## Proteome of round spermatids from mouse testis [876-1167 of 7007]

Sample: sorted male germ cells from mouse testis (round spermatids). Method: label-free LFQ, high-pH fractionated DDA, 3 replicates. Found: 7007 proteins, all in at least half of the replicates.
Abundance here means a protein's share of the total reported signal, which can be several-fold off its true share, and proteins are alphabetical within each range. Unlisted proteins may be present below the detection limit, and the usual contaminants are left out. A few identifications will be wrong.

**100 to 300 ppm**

  Abca5
  Abce1
  Abcf3
  Acp1
  Acr
  Acrv1
  Acsl3
  Adss2
  Agk
  Ahcyl2
  Ak8
  Akap3
  Akr7a2
  Aldh9a1
  Aldoa
  Apip
  Arl6ip1
  Armc8
  Aspscr1
  Atad1
  Atad3a
  Atp5if1
  Atp5mf
  Atp6v1c1
  Atp6v1e1
  Atp6v1h
  Baz2a
  Bcap29
  Bcas2
  Blmh
  Boll
  Borcs7
  Brdt
  Bsg
  Bzw1
  C1qbp
  Capn11
  Caprin1
  Carmil1
  Cbr1
  Cbx1
  Cdk1
  Cdk5rap3
  Cep55
  Cfap52
  Chd1l
  Chmp2b
  Chmp4b
  Cit
  Cndp2
  Cog1
  Cog4
  Cog5
  Cog7
  Cops3
  Cops5
  Cops8
  Copz1
  Cpsf2
  Cpsf6
  Crabp1
  Cstf1
  Cul1
  Cutc
  Czib
  Dad1
  Dcaf8
  Dcps
  Dhx8
  Dnaaf10
  Dnah1
  Dnah2
  Dnajc12
  Dnajc8
  Dst
  Dync1i2
  Dync2li1
  Eefsec
  Efhc1
  Eif2s2
  Eif3h
  Eif3k
  Eif4h
  Eif6
  Elapor1
  Ercc2
  Ero1b
  Erp29
  Etf1
  Etfa
  Faf2
  Fahd2a
  Fam162a
  Fam98b
  Fank1
  Fbl
  Fis1
  G3bp2
  Galnt3
  Gapvd1
  Get3
  Gfpt1
  Glyr1
  Gnl1
  Golga1
  Gtf2e1
  Gtf2e2
  H2bu2/H2bc26/H2bc21
  Hat1
  Hibadh
  Hk1
  Hsf5
  Ide
  Ift88
  Ik
  Il4i1
  Iqcd
  Kctd19
  Kif2c
  Kif3a
  Lman1
  Lonp1
  Lrrc23
  Lrrc40
  Lta4h
  Luc7l2
  Luc7l3
  Mcm2
  Mcm4
  Mcm6
  Mif
  Mns1
  Mocs3
  Morc3
  Mta1
  Mtatp8
  Mtpn
  Mybbp1a
  Myg1
  Myl6
  Naa25
  Napa
  Nars1
  Ndufa10
  Ndufa8
  Ndufa9
  Ndufs2
  Ndufv2
  Nfatc2ip
  Ngly1
  Nipbl
  Nln
  Nlrp12
  Nop56
  Npepps
  Nsf
  Nudt18
  Nup210l
  Odad2
  Odad4
  Ogdh
  Pacs1
  Pafah1b2
  Paics
  Pcna
  Pde1c
  Pde6d
  Pfkm
  Pfn2
  Pgk1
  Pgls
  Pgm1
  Phb1
  Phb2
  Pigs
  Pitpna
  Plec
  Pmpca
  Pnkp
  Polb
  Ppm1b
  Ppp1ca
  Ppp1cc
  Ppp3r2
  Ppp6r3
  Prpf3
  Prpf4
  Psma8
  Psmd14
  Psmd9
  Psme3
  Psme4
  Ptbp1
  Ptpdc1
  Q9D454, Uncharacterized protein CXorf49 homolog
  Qdpr
  Rab7a
  Rad50
  Ranbp3
  Raver1
  Rbbp6
  Rbm17
  Rbm26
  Rbm8a
  Rcc2
  Rdx
  Relch
  Rhoa/Rhoc
  Rpa2
  Rpl18a
  Rpl21
  Rpl22
  Rpl26
  Rpl35
  Rpl36a
  Rpl38
  Rps15
  Rps21
  Rsph6a
  Rsph9
  RtcA
  Sbds
  Sdf2l1
  Sdf4
  Sec11a
  Sec13
  Septin10
  Septin2
  Serpinb6
  Set
  Setdb1
  Sf3b5
  Sf3b6
  Sgta
  Sh3d21
  Skic8
  Slc3a2
  Smap
  Smc6
  Smu1
  Snd1
  Snu13
  Snx1
  Spesp1
  Spink2
  Srp54
  Srprb
  Strbp
  Stt3b
  Sumo1
  Supt20h
  Supt6h
  Sycp1
  Sympk
  Syngr4
  Tarbp2
  Timm44
  Tln1
  Tm9sf2
  Tmed9
  Tmx1
  Tmx4
  Tnpo1
  Tpi1
  Trim36
  Tsnax
  Tusc3
  Txndc12
  U2af1
  Ubap2l
  Ube2d3
  Ube4a
  Ubqln1
  Ufl1
  Urb1
  Usp14
  Usp9x
  Vcl
  Vrk1
  Wdr33
  Wdr54
  Xpnpep1
  Xpo7
  Xrcc1
  Xrcc4
  Xrcc6
  Xrn2
  Yars1
  Ybx1
  Ykt6
  Zfr
  Zw10